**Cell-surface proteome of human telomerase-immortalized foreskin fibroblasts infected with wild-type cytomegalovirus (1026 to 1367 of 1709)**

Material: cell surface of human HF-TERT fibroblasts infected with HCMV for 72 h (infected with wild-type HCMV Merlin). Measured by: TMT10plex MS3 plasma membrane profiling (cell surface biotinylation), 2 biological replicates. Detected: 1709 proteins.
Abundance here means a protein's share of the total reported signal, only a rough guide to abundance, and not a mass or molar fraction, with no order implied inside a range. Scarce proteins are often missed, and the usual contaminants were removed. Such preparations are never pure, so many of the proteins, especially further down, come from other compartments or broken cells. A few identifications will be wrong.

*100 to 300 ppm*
FABP5 (Fatty acid-binding protein 5): usual location: cytoplasm and nucleus; FARSB (Phenylalanine--tRNA ligase beta subunit): usual location: cytoplasm; SLC25A24 (Mitochondrial adenyl nucleotide antiporter SLC25A24): usual location: mitochondrion.

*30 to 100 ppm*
ABCF1 (ATP-binding cassette sub-family F member 1): usual location: cytoplasm and nucleus; ABHD16A (Phosphatidylserine lipase ABHD16A): usual location: membrane; ACAT2 (Acetyl-CoA acetyltransferase, cytosolic): usual location: cytoplasm and cytosol; ACOT9 (Acyl-coenzyme A thioesterase 9, mitochondrial): usual location: mitochondrion; ACSL1 (Long-chain-fatty-acid--CoA ligase 1): usual location: mitochondrion and peroxisome; ADAM23 (Disintegrin and metalloproteinase domain-containing protein 23): usual location: cell membrane and secreted; ADGRA3 (Adhesion G protein-coupled receptor A3): usual location: membrane; ADGRG2 (Adhesion G-protein coupled receptor G2): usual location: apical cell membrane.
ADGRL1 (Adhesion G protein-coupled receptor L1): usual location: cell membrane and cell projection; ADO (2-aminoethanethiol dioxygenase); AIFM1 (Apoptosis-inducing factor 1, mitochondrial): usual location: mitochondrion and cytoplasm; ALDH18A1 (Delta-1-pyrroline-5-carboxylate synthase): usual location: mitochondrion; ALDH5A1 (Succinate-semialdehyde dehydrogenase, mitochondrial): usual location: mitochondrion; ALG1 (Chitobiosyldiphosphodolichol beta-mannosyltransferase): usual location: endoplasmic reticulum; AMY1A (Alpha-amylase 1); ANKH (Mineralization regulator ANKH): usual location: cell membrane.
APLP2 (Amyloid beta precursor like protein 2): usual location: cell membrane and nucleus; APMAP (Adipocyte plasma membrane-associated protein): usual location: membrane; ARAP1 (Arf-GAP with Rho-GAP domain, ANK repeat and PH domain-containing protein 1): usual location: cytoplasm and Golgi; ARG1 (Arginase-1): usual location: cytoplasm and cytoplasmic granule; ARHGEF1 (Rho guanine nucleotide exchange factor 1): usual location: cytoplasm and membrane; ARHGEF18 (Rho guanine nucleotide exchange factor 18): usual location: cytoplasm and cytoskeleton; ARHGEF2 (Rho guanine nucleotide exchange factor 2): usual location: cytoplasm and cytoskeleton; ARPC4 (Actin-related protein 2/3 complex subunit 4): usual location: cytoplasm and cytoskeleton.
ASCC3 (Activating signal cointegrator 1 complex subunit 3): usual location: nucleus and cytoplasm; ATP5F1B (ATP synthase F(1) complex subunit beta, mitochondrial): usual location: mitochondrion; ATP6V0A1 (V-type proton ATPase 116 kDa subunit a 1): usual location: cytoplasmic vesicle and clathrin-coated vesicle membrane; ATP6V0D1 (V-type proton ATPase subunit d 1): usual location: membrane and lysosome; ATP7A (Copper-transporting ATPase 1): usual location: Golgi and cell membrane; ATXN2 (Ataxin-2): usual location: cytoplasm; ATXN2L (Ataxin-2-like protein): usual location: membrane and cytoplasm; B3GLCT (Beta-1,3-glucosyltransferase): usual location: endoplasmic reticulum.
BAG3 (BAG family molecular chaperone regulator 3): usual location: nucleus and cytoplasm; BAIAP2L1 (BAR/IMD domain-containing adapter protein 2-like 1): usual location: cytoplasm and cytoskeleton; BIRC6 (Dual E2 ubiquitin-conjugating enzyme/E3 ubiquitin-protein ligase BIRC6): usual location: Golgi and endosome; BZW1 (eIF5-mimic protein 2); C3 (Complement C3): usual location: secreted and cell surface; CALD1 (Caldesmon): usual location: cytoplasm and cytoskeleton; CAPN1 (Calpain-1 catalytic subunit): usual location: cytoplasm and cell membrane; CAVIN1 (Caveolae-associated protein 1): usual location: membrane and caveola.
CCN2 (CCN family member 2): usual location: secreted and extracellular space; CDIPT (CDP-diacylglycerol--inositol 3-phosphatidyltransferase): usual location: endoplasmic reticulum and cell membrane; CDK11B (Cyclin-dependent kinase 11B): usual location: cytoplasm and nucleus; CEBPZ (CCAAT/enhancer-binding protein zeta): usual location: nucleus; CFL2 (Cofilin-2): usual location: nucleus and cytoplasm; CHD4 (Chromodomain-helicase-DNA-binding protein 4): usual location: nucleus and cytoplasm; CLPTM1 (Putative lipid scramblase CLPTM1): usual location: membrane; CLTB (Clathrin light chain B): usual location: cytoplasmic vesicle membrane and membrane.
CNBP (CCHC-type zinc finger nucleic acid binding protein): usual location: nucleus and cytoplasm; CNN2 (Calponin-2); CNP (2',3'-cyclic-nucleotide 3'-phosphodiesterase): usual location: membrane and melanosome; CNTFR (Ciliary neurotrophic factor receptor subunit alpha): usual location: cell membrane; COG4 (Conserved oligomeric Golgi complex subunit 4): usual location: cytoplasm and cytosol; COL14A1 (Collagen alpha-1(XIV) chain): usual location: secreted and extracellular space; COL4A2 (Collagen alpha-2(IV) chain): usual location: secreted and extracellular space; COMT (Catechol O-methyltransferase): usual location: cytoplasm and cell membrane.
COPG2 (Coatomer subunit gamma-2): usual location: cytoplasm and cytosol; CTNNB1 (Catenin beta-1): usual location: cytoplasm and nucleus; DCTN4 (Dynactin subunit 4): usual location: cytoplasm and cytoskeleton; DDOST (Dolichyl-diphosphooligosaccharide--protein glycosyltransferase 48 kDa subunit): usual location: endoplasmic reticulum; DDX18 (ATP-dependent RNA helicase DDX18): usual location: nucleus and nucleolus; DDX21 (Nucleolar RNA helicase 2): usual location: nucleus and nucleolus; DDX39B (Spliceosome RNA helicase DDX39B): usual location: nucleus and cytoplasm; DDX3X (ATP-dependent RNA helicase DDX3X): usual location: cell membrane and nucleus.
DHRS7 (Dehydrogenase/reductase SDR family member 7): usual location: endoplasmic reticulum; DIAPH1 (Protein diaphanous homolog 1): usual location: cell membrane and cell projection; DISP1 (Protein dispatched homolog 1): usual location: membrane; DLST (Dihydrolipoyllysine-residue succinyltransferase component of 2-oxoglutarate dehydrogenase complex, mitochondrial): usual location: mitochondrion and nucleus; DMPK (Myotonin-protein kinase): usual location: endoplasmic reticulum and nucleus; DNAJA2 (DnaJ homolog subfamily A member 2): usual location: membrane; DNAJB1 (DnaJ homolog subfamily B member 1): usual location: cytoplasm and nucleus; DOCK9 (Dedicator of cytokinesis protein 9): usual location: endomembrane system.
EFNB1 (Ephrin-B1): usual location: cell membrane and membrane raft; EIF3B (Eukaryotic translation initiation factor 3 subunit B): usual location: cytoplasm and stress granule; EIF3D (Eukaryotic translation initiation factor 3 subunit D): usual location: cytoplasm; EIF3H (Eukaryotic translation initiation factor 3 subunit H): usual location: cytoplasm; EIF4A3 (Eukaryotic initiation factor 4A-III): usual location: nucleus and cytoplasm; ELAVL1 (ELAV-like protein 1): usual location: cytoplasm and nucleus; EMC1 (ER membrane protein complex subunit 1): usual location: endoplasmic reticulum; ENPEP (Glutamyl aminopeptidase): usual location: cell membrane.
EPG5 (Ectopic P granules protein 5 homolog): usual location: cytoplasm and perinuclear region; EPS15 (Epidermal growth factor receptor substrate 15): usual location: cytoplasm and cell membrane; ERGIC2 (Endoplasmic reticulum-Golgi intermediate compartment protein 2): usual location: endoplasmic reticulum and Golgi; ERGIC3 (Endoplasmic reticulum-Golgi intermediate compartment protein 3): usual location: endoplasmic reticulum and Golgi; ERP29 (Endoplasmic reticulum resident protein 29): usual location: endoplasmic reticulum and melanosome; EWSR1 (RNA-binding protein EWS): usual location: nucleus and cytoplasm; EXOC4 (Exocyst complex component 4): usual location: midbody and midbody ring; FAM114A1 (Protein NOXP20): usual location: cytoplasm.
FAM120A (Constitutive coactivator of PPAR-gamma-like protein 1): usual location: cytoplasm and cell membrane; FAM3C (Protein FAM3C): usual location: secreted and cytoplasmic vesicle; FBN1 (Fibrillin-1): usual location: secreted and extracellular space; FBXO30 (F-box only protein 30); FDFT1 (Squalene synthase): usual location: endoplasmic reticulum; FERMT2 (Fermitin family homolog 2): usual location: cytoplasm and cell cortex; FIP1L1 (Pre-mRNA 3'-end-processing factor FIP1): usual location: nucleus; FLII (Protein flightless-1 homolog): usual location: nucleus and cytoplasm.
FZD5 (Frizzled-5): usual location: cell membrane and Golgi; G3BP1 (Ras GTPase-activating protein-binding protein 1): usual location: cytoplasm and cytosol; G6PD (Glucose-6-phosphate 1-dehydrogenase): usual location: cytoplasm and cytosol; GALNT1 (Polypeptide N-acetylgalactosaminyltransferase 1): usual location: Golgi and secreted; GAPDHS (Glyceraldehyde-3-phosphate dehydrogenase, testis-specific): usual location: cytoplasm; GBE1 (1,4-alpha-glucan-branching enzyme); GDF15 (Growth/differentiation factor 15): usual location: secreted; GFM1 (Elongation factor G, mitochondrial): usual location: mitochondrion.
GLO1 (Lactoylglutathione lyase); GLRX3 (Glutaredoxin-3): usual location: cytoplasm and cytosol; GNPTAB (N-acetylglucosamine-1-phosphotransferase subunits alpha/beta): usual location: Golgi; GNS (N-acetylglucosamine-6-sulfatase): usual location: lysosome; GOLIM4 (Golgi integral membrane protein 4): usual location: Golgi and endosome membrane; GPD2 (Glycerol-3-phosphate dehydrogenase, mitochondrial): usual location: mitochondrion; GPR39 (G-protein coupled receptor 39): usual location: cell membrane; GPRC5A (Retinoic acid-induced protein 3): usual location: cell membrane and cytoplasmic vesicle membrane.
GPRIN3 (G protein-regulated inducer of neurite outgrowth 3); GSTP1 (Glutathione S-transferase P): usual location: cytoplasm and mitochondrion; GYG1 (Glycogenin-1): usual location: cytoplasm and nucleus; H3C1 (Histone H3.1): usual location: nucleus and chromosome; HACD3 (Very-long-chain (3R)-3-hydroxyacyl-CoA dehydratase 3): usual location: endoplasmic reticulum; HMGB1 (High mobility group protein B1): usual location: nucleus and chromosome; HMGCR (3-hydroxy-3-methylglutaryl-coenzyme A reductase): usual location: endoplasmic reticulum and peroxisome; HP1BP3 (Heterochromatin protein 1-binding protein 3): usual location: nucleus and chromosome.
HSD17B4 (Peroxisomal multifunctional enzyme type 2): usual location: peroxisome; HSPA4L (Heat shock 70 kDa protein 4L): usual location: cytoplasm and nucleus; HSPBP1 (Hsp70-binding protein 1); HSPG2 (Basement membrane-specific heparan sulfate proteoglycan core protein): usual location: secreted and extracellular space; HTATSF1 (17S U2 SnRNP complex component HTATSF1): usual location: nucleus and chromosome; IARS2 (Isoleucine--tRNA ligase, mitochondrial): usual location: mitochondrion; IDH3A (Isocitrate dehydrogenase [NAD] subunit alpha, mitochondrial): usual location: mitochondrion; IFIT2 (Interferon-induced protein with tetratricopeptide repeats 2): usual location: cytoplasm and endoplasmic reticulum.
IFNAR2 (Interferon alpha/beta receptor 2): usual location: cell membrane and secreted; IGF2BP1 (Insulin-like growth factor 2 mRNA-binding protein 1): usual location: nucleus and cytoplasm; IGSF3 (Immunoglobulin superfamily member 3): usual location: membrane; IGSF8 (Immunoglobulin superfamily member 8): usual location: cell membrane; IMMT (MICOS complex subunit MIC60): usual location: mitochondrion; INF2 (Inverted formin-2): usual location: cytoplasm and perinuclear region; IPO9 (Importin-9): usual location: cytoplasm and nucleus; ITGA8 (Integrin alpha-8): usual location: membrane and cell membrane.
JMJD6 (Bifunctional arginine demethylase and lysyl-hydroxylase JMJD6): usual location: nucleus and nucleoplasm; KIF5B (Kinesin-1 heavy chain): usual location: cytoplasm and cytoskeleton; KNL1 (Outer kinetochore KNL1 complex subunit KNL1): usual location: nucleus and chromosome; KNOP1 (Lysine-rich nucleolar protein 1): usual location: nucleus and nucleolus; LMBRD1 (Lysosomal cobalamin transport escort protein LMBD1): usual location: endoplasmic reticulum and lysosome; LMF2 (Lipase maturation factor 2): usual location: endoplasmic reticulum; LRBA (Lipopolysaccharide-responsive and beige-like anchor protein): usual location: cell membrane and endoplasmic reticulum; LRP8 (Low-density lipoprotein receptor-related protein 8): usual location: cell membrane and secreted.
LTBP2 (Latent-transforming growth factor beta-binding protein 2): usual location: secreted and extracellular space; LTBP4 (Latent-transforming growth factor beta-binding protein 4): usual location: secreted and extracellular space; MARCKS (Myristoylated alanine-rich C-kinase substrate): usual location: cell membrane and cytoplasm; MATR3 (Matrin-3): usual location: nucleus; MCCC2 (Methylcrotonoyl-CoA carboxylase beta chain, mitochondrial): usual location: mitochondrion; MCM4 (DNA replication licensing factor MCM4): usual location: nucleus and chromosome; MCM7 (DNA replication licensing factor MCM7): usual location: nucleus and chromosome; MDN1 (Midasin): usual location: nucleus and nucleolus.
MED1 (Mediator of RNA polymerase II transcription subunit 1): usual location: nucleus; MERTK (Tyrosine-protein kinase Mer): usual location: cell membrane; MESD (LRP chaperone MESD): usual location: endoplasmic reticulum; MMP1 (Interstitial collagenase): usual location: secreted and extracellular space; MMP2 (72 kDa type IV collagenase): usual location: secreted and extracellular space; MMS19 (MMS19 nucleotide excision repair protein homolog): usual location: nucleus and cytoplasm; MOGS (Mannosyl-oligosaccharide glucosidase): usual location: endoplasmic reticulum; MTCH2 (Mitochondrial carrier homolog 2): usual location: mitochondrion.
MTHFD1L (Monofunctional C1-tetrahydrofolate synthase, mitochondrial): usual location: mitochondrion; MUCL1 (Mucin-like protein 1): usual location: secreted and membrane; MXRA8 (Matrix remodeling-associated protein 8): usual location: cell membrane and cell junction; MYL6 (Myosin light polypeptide 6); NAMPT (Nicotinamide phosphoribosyltransferase): usual location: nucleus and cytoplasm; NAPG (Gamma-soluble NSF attachment protein): usual location: membrane and Golgi; NAT10 (RNA cytidine acetyltransferase): usual location: nucleus and nucleolus; NCBP1 (Nuclear cap-binding protein subunit 1): usual location: nucleus and cytoplasm.
NCR3LG1 (Natural cytotoxicity triggering receptor 3 ligand 1): usual location: cell membrane; NDRG1 (Protein NDRG1): usual location: cytoplasm and cytosol; NDUFA4 (Cytochrome c oxidase subunit NDUFA4): usual location: mitochondrion; NEDD4L (E3 ubiquitin-protein ligase NEDD4-like): usual location: cytoplasm and Golgi; NELL2 (Protein kinase C-binding protein NELL2): usual location: secreted; NHERF2 (Na(+)/H(+) exchange regulatory cofactor NHE-RF2): usual location: endomembrane system and nucleus; NME2 (Nucleoside diphosphate kinase B): usual location: cytoplasm and cell projection; NNT (NAD(P) transhydrogenase, mitochondrial): usual location: mitochondrion.
NOLC1 (Nucleolar and coiled-body phosphoprotein 1): usual location: nucleus and nucleolus; NOMO1 (BOS complex subunit NOMO1): usual location: endoplasmic reticulum; NOTCH1 (Neurogenic locus notch homolog protein 1): usual location: cell membrane and late endosome membrane; NSDHL (Sterol-4-alpha-carboxylate 3-dehydrogenase, decarboxylating): usual location: endoplasmic reticulum and lipid droplet; NSRP1 (Nuclear speckle splicing regulatory protein 1): usual location: nucleus; NUP188 (Nucleoporin NUP188): usual location: nucleus and nuclear pore complex; OSTM1 (Osteopetrosis-associated transmembrane protein 1): usual location: lysosome; P4HA2 (Prolyl 4-hydroxylase subunit alpha-2): usual location: endoplasmic reticulum.
PAICS (Bifunctional phosphoribosylaminoimidazole carboxylase/phosphoribosylaminoimidazole succinocarboxamide synthetase); PARK7 (Parkinson disease protein 7): usual location: cell membrane and cytoplasm; PCBP1 (Poly(rC)-binding protein 1): usual location: nucleus and cytoplasm; PCDHGC3 (Protocadherin gamma-C3): usual location: cell membrane; PCYOX1 (Prenylcysteine oxidase 1): usual location: lysosome; PDPN (Podoplanin): usual location: membrane and cell projection; PELI2 (E3 ubiquitin-protein ligase pellino homolog 2); PFKL (ATP-dependent 6-phosphofructokinase, liver type): usual location: cytoplasm.
PFKM (ATP-dependent 6-phosphofructokinase, muscle type): usual location: cytoplasm; PGAM1 (Phosphoglycerate mutase 1); PGD (6-phosphogluconate dehydrogenase, decarboxylating): usual location: cytoplasm; PGM3 (Phosphoacetylglucosamine mutase); PGRMC1 (Membrane-associated progesterone receptor component 1): usual location: microsome membrane and smooth endoplasmic reticulum membrane; PGRMC2 (Membrane-associated progesterone receptor component 2): usual location: membrane and nucleus; PHB1 (Prohibitin 1): usual location: mitochondrion and nucleus; PHRF1 (PHD and RING finger domain-containing protein 1).
PIPSL (Putative PIP5K1A and PSMD4-like protein): usual location: cytoplasm; PLD3 (5'-3' exonuclease PLD3): usual location: endoplasmic reticulum and lysosome; PLPP1 (Phospholipid phosphatase 1): usual location: cell membrane and apical cell membrane; PLVAP (Plasmalemma vesicle-associated protein): usual location: cell membrane and membrane; PMPCB (Mitochondrial-processing peptidase subunit beta): usual location: mitochondrion; PRDX2 (Peroxiredoxin-2): usual location: cytoplasm; PRDX5 (Peroxiredoxin-5, mitochondrial): usual location: mitochondrion and cytoplasm; PRDX6 (Peroxiredoxin-6): usual location: cytoplasm and lysosome.
PREP (Prolyl endopeptidase): usual location: cytoplasm; PRH1 (Salivary acidic proline-rich phosphoprotein 1/2): usual location: secreted; PRKAA1 (5'-AMP-activated protein kinase catalytic subunit alpha-1): usual location: cytoplasm and nucleus; PRKCA (Protein kinase C alpha type): usual location: cytoplasm and cell membrane; PSAP (Prosaposin): usual location: lysosome and secreted; PSMD12 (26S proteasome non-ATPase regulatory subunit 12); PSMD13 (26S proteasome non-ATPase regulatory subunit 13); PSMD3 (26S proteasome non-ATPase regulatory subunit 3).
PSMD5 (26S proteasome non-ATPase regulatory subunit 5); PSMD6 (26S proteasome non-ATPase regulatory subunit 6); PTPN1 (Tyrosine-protein phosphatase non-receptor type 1): usual location: endoplasmic reticulum; PXN (Paxillin): usual location: cytoplasm and cytoskeleton; PYGB (Glycogen phosphorylase, brain form); QSOX1 (Sulfhydryl oxidase 1): usual location: Golgi and secreted; RAB10 (Ras-related protein Rab-10): usual location: cytoplasmic vesicle membrane and Golgi; RAB1A (Ras-related protein Rab-1A): usual location: Golgi and endoplasmic reticulum.
RAB35 (Ras-related protein Rab-35): usual location: cell membrane and membrane; RAB5C (Ras-related protein Rab-5C): usual location: cell membrane and early endosome membrane; RABGEF1 (Rab5 GDP/GTP exchange factor): usual location: cytoplasm and early endosome; RANBP6 (Ran-binding protein 6): usual location: cytoplasm and nucleus; RANGAP1 (Ran GTPase-activating protein 1): usual location: cytoplasm and nucleus; RBM25 (RNA-binding protein 25): usual location: nucleus and cytoplasm; RBM4 (RNA-binding protein 4): usual location: nucleus and nucleolus; RBMS1 (RNA-binding motif, single-stranded-interacting protein 1): usual location: nucleus.
RBMX2 (RNA-binding motif protein, X-linked 2): usual location: nucleus; RER1 (Protein RER1): usual location: Golgi; RETSAT (All-trans-retinol 13,14-reductase): usual location: endoplasmic reticulum; RNPEP (Aminopeptidase B): usual location: secreted; RPL23A (Large ribosomal subunit protein uL23): usual location: cytoplasm and nucleus; RPL27 (Large ribosomal subunit protein eL27): usual location: cytoplasm and cytosol; RPL35A (Large ribosomal subunit protein eL33): usual location: cytoplasm; RPL9 (Large ribosomal subunit protein uL6): usual location: cytoplasm.
RPLP2 (Large ribosomal subunit protein P2); RPN2 (Dolichyl-diphosphooligosaccharide--protein glycosyltransferase subunit 2): usual location: endoplasmic reticulum; RPS15A (Small ribosomal subunit protein uS8): usual location: cytoplasm and nucleus; RPS17 (Small ribosomal subunit protein eS17): usual location: cytoplasm and nucleus; RPS19 (Small ribosomal subunit protein eS19): usual location: cytoplasm and nucleus; RPS21 (Small ribosomal subunit protein eS21): usual location: cytoplasm and cytosol; RPS24 (Small ribosomal subunit protein eS24): usual location: cytoplasm and nucleus; RTCB (RNA-splicing ligase RtcB homolog): usual location: nucleus and cytoplasm.
RTF1 (RNA polymerase-associated protein RTF1 homolog): usual location: nucleus and nucleoplasm; S100A8 (Protein S100-A8): usual location: secreted and cytoplasm; SACM1L (Phosphatidylinositol-3-phosphatase SAC1): usual location: endoplasmic reticulum and Golgi; SAFB2 (Scaffold attachment factor B2): usual location: cytoplasm and nucleus; SART1 (U4/U6.U5 tri-snRNP-associated protein 1): usual location: nucleus; SCRN1 (Secernin-1): usual location: cytoplasm; SCYL1 (N-terminal kinase-like protein): usual location: cytoplasm and cytoskeleton; SDC1 (Syndecan-1): usual location: membrane and secreted.
SDF4 (45 kDa calcium-binding protein): usual location: Golgi and cytoplasm; SDHA (Succinate dehydrogenase [ubiquinone] flavoprotein subunit, mitochondrial): usual location: mitochondrion; SDK1 (Protein sidekick-1): usual location: cell membrane and synapse; SEC13 (Protein SEC13 homolog): usual location: cytoplasmic vesicle and copii-coated vesicle membrane; SEC24C (Protein transport protein Sec24C): usual location: cytoplasmic vesicle and copii-coated vesicle membrane; SEC63 (Translocation protein SEC63 homolog): usual location: endoplasmic reticulum; SEMA4C (Semaphorin-4C): usual location: postsynaptic density membrane and cytoplasmic vesicle; SERBP1 (SERPINE1 mRNA-binding protein 1): usual location: cytoplasm and nucleus.
SERINC1 (Serine incorporator 1): usual location: endoplasmic reticulum; SEZ6L2 (Seizure 6-like protein 2): usual location: cell membrane and endoplasmic reticulum; SFXN1 (Sideroflexin-1): usual location: mitochondrion; SH3GL1 (Endophilin-A2): usual location: cytoplasm and early endosome membrane; SLC12A5 (Solute carrier family 12 member 5): usual location: cell membrane and cell projection; SLC12A9 (Solute carrier family 12 member 9): usual location: cell membrane and lysosome; SLC19A1 (Reduced folate transporter): usual location: cell membrane and apical cell membrane; SLC25A13 (Electrogenic aspartate/glutamate antiporter SLC25A13, mitochondrial): usual location: mitochondrion.
SLC44A1 (Choline transporter-like protein 1): usual location: cell membrane and mitochondrion; SLC46A1 (Proton-coupled folate transporter): usual location: cell membrane and apical cell membrane; SLCO2A1 (Solute carrier organic anion transporter family member 2A1): usual location: cell membrane and basal cell membrane; SMARCA5 (SWI/SNF-related matrix-associated actin-dependent regulator of chromatin subfamily A member 5): usual location: nucleus and chromosome; SNRNP70 (U1 small nuclear ribonucleoprotein 70 kDa): usual location: nucleus and nucleoplasm; SPART (Spartin): usual location: cytoplasm and midbody; SPCS2 (Signal peptidase complex subunit 2): usual location: endoplasmic reticulum; SPPL2B (Signal peptide peptidase-like 2B): usual location: cell membrane and Golgi.
SPTBN1 (Spectrin beta chain, non-erythrocytic 1): usual location: cytoplasm and cytoskeleton; SQLE (Squalene monooxygenase): usual location: microsome membrane and endoplasmic reticulum; SQOR (Sulfide:quinone oxidoreductase, mitochondrial): usual location: mitochondrion; SREK1IP1 (Protein SREK1IP1); SRSF1 (Serine/arginine-rich splicing factor 1): usual location: cytoplasm and nucleus; SRSF6 (Serine/arginine-rich splicing factor 6): usual location: nucleus; STEAP3 (Metalloreductase STEAP3): usual location: endosome membrane; STXBP3 (Syntaxin-binding protein 3): usual location: cytoplasm and cytosol.
SULF1 (Extracellular sulfatase Sulf-1): usual location: endoplasmic reticulum and Golgi; TAF15 (TATA-binding protein-associated factor 2N): usual location: nucleus and cytoplasm; TBCD (Tubulin-specific chaperone D): usual location: cell junction and tight junction; TBL2 (Transducin beta-like protein 2); TENM4 (Teneurin-4): usual location: cell membrane and cell projection; TFAM (Transcription factor A, mitochondrial): usual location: mitochondrion; TFPI (Tissue factor pathway inhibitor): usual location: secreted and microsome membrane; TGFBR3 (Transforming growth factor beta receptor type 3): usual location: cell membrane and secreted.
THOP1 (Thimet oligopeptidase): usual location: cytoplasm; TIMM44 (Mitochondrial import inner membrane translocase subunit TIM44): usual location: mitochondrion; TM7SF3 (Transmembrane 7 superfamily member 3): usual location: cell membrane; TM9SF2 (Transmembrane 9 superfamily member 2): usual location: endosome membrane and Golgi; TMCO1 (Calcium load-activated calcium channel): usual location: endoplasmic reticulum and Golgi; TMED4 (Transmembrane emp24 domain-containing protein 4): usual location: endoplasmic reticulum; TMEM181 (Transmembrane protein 181): usual location: membrane; TMEM248 (Transmembrane protein 248): usual location: membrane.
TMEM33 (Transmembrane protein 33): usual location: endoplasmic reticulum and melanosome; TMOD3 (Tropomodulin-3): usual location: cytoplasm and cytoskeleton; TMPO (Lamina-associated polypeptide 2, isoform alpha): usual location: nucleus and chromosome; TNKS1BP1 (182 kDa tankyrase-1-binding protein): usual location: nucleus and cytoplasm; TPST2 (Protein-tyrosine sulfotransferase 2): usual location: Golgi; TRAM1 (Translocating chain-associated membrane protein 1): usual location: endoplasmic reticulum; TRX1 (Triplex capsid protein 1) from Human cytomegalovirus: usual location: virion and host nucleus; TRX2 (Triplex capsid protein 2) from Human cytomegalovirus: usual location: virion and host nucleus.
TSPAN15 (Tetraspanin-15): usual location: cell membrane and late endosome membrane; TSPAN3 (Tetraspanin-3): usual location: membrane; TUBA1C (Tubulin alpha-1C chain): usual location: cytoplasm and cytoskeleton; TXLNA (Alpha-taxilin); UBA2 (SUMO-activating enzyme subunit 2): usual location: cytoplasm and nucleus; UBAP2 (Ubiquitin-associated protein 2): usual location: nucleus and chromosome; UBAP2L (Ubiquitin-associated protein 2-like): usual location: nucleus and chromosome; UBE2D3 (Ubiquitin-conjugating enzyme E2 D3): usual location: cell membrane and endosome membrane.
UBE2O ((E3-independent) E2 ubiquitin-conjugating enzyme): usual location: cytoplasm and nucleus; UFL1 (E3 UFM1-protein ligase 1): usual location: endoplasmic reticulum and cytoplasm; UL135 (Protein UL135) from Human cytomegalovirus: usual location: host cell membrane and host Golgi apparatus; UL144 (Membrane glycoprotein UL144) from Human cytomegalovirus: usual location: membrane; UL150 (Uncharacterized protein UL150) from Human cytomegalovirus; UL47 (Inner tegument protein) from Human cytomegalovirus: usual location: virion tegument and host cytoplasm; UL69 (mRNA export factor ICP27 homolog) from Human cytomegalovirus: usual location: virion tegument and virion; US6 (Unique short US6 glycoprotein) from Human cytomegalovirus: usual location: host endoplasmic reticulum membrane.
US9 (Membrane glycoprotein US9) from Human cytomegalovirus: usual location: host endoplasmic reticulum membrane and host cytoplasm; VAPB (Vesicle-associated membrane protein-associated protein B/C): usual location: endoplasmic reticulum; VARS1 (Valine--tRNA ligase); VAT1 (Synaptic vesicle membrane protein VAT-1 homolog): usual location: cytoplasm and mitochondrion; VCAN (Versican core protein): usual location: secreted and extracellular space; VDAC3 (Non-selective voltage-gated ion channel VDAC3): usual location: mitochondrion and membrane; VPS26A (Vacuolar protein sorting-associated protein 26A): usual location: cytoplasm and endosome membrane; VSIG10 (V-set and immunoglobulin domain-containing protein 10): usual location: membrane.
WARS1 (Tryptophan--tRNA ligase, cytoplasmic): usual location: cytoplasm; WASHC5 (WASH complex subunit 5): usual location: cytoplasm and cytosol; ZC3H12C (Probable ribonuclease ZC3H12C).